# Flg Filaggrin, Mus musculus

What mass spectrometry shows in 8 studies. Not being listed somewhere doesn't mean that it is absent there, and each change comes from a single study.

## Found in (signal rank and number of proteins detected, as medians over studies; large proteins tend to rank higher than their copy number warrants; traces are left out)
* back skin	no. 14 of 3600 (1 study)
* forepaw	no. 22 of 3500 (1 study)
* skin	no. 60 of 2700 (3 studies, 49 to 480)
* tear fluid	no. 180 of 1100 (1 study)
* saliva	no. 590 of 2700 (1 study)

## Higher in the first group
* 14-week-old vs 4-week-old females — paw skin (dermis and epidermis) of C57BL/6J mice — 1.7× (n=4)
* cligosiban vs vehicle gel, both with imiquimod — back skin of adult mice — 1.7× (n=6)

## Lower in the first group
* old vs young — back skin of mice — 3.5× (n=4)